Sus scrofa GFPT2, Glutamine--fructose-6-phosphate transaminase (isomerizing)

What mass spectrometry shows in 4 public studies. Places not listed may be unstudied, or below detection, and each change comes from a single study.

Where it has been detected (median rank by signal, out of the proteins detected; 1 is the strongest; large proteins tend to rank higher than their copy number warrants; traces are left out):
- articular cartilage [rank 290 of 520 (1 study)]
- lung [rank 2500 of 6100 (1 study)]
- endometrium [rank 2900 of 5100 (1 study)]

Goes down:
- 240 days vs 60 days of age [backfat of Ningxiang barrow pigs]: 1.4× (n=3)